NCK1 (Cytoplasmic protein) in Sus scrofa

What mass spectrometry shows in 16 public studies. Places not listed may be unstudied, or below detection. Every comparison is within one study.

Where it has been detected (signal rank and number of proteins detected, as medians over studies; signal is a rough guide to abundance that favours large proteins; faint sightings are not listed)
  anterior pituitary cells — #1500 of 6400 (1 study)
  granulosa cells — #1400 of 3700 (2 studies, 1100 to 1800)
  cecum — #1400 of 3500 (1 study)
  lung — #1800 of 4600 (1 study)
  liver — #2000 of 5600 (1 study)
  cerebral cortex — #1800 of 4600 (1 study)
  lung — #2100 of 6100 (1 study)
  jejunum — #1700 of 3500 (1 study)
  pituitary gland — #2300 of 6400 (1 study)
  proximal colon — #1900 of 3500 (1 study)
  endometrium — #2400 of 5100 (1 study)
  pancreatic ductal organoids — #3300 of 8300 (1 study)
  left atrium — #2700 of 5200 (1 study)
  right atrium — #2800 of 5200 (1 study)
  kidney — #2300 of 3300 (1 study)
  caudate nucleus — #2900 of 5100 (1 study)
  longissimus dorsi muscle — #3000 of 5100 (1 study)
  left ventricle — #3000 of 5000 (1 study)
  pancreas — #3600 of 6500 (2 studies, 3200 to 4000)
  right ventricle — #3400 of 5000 (1 study)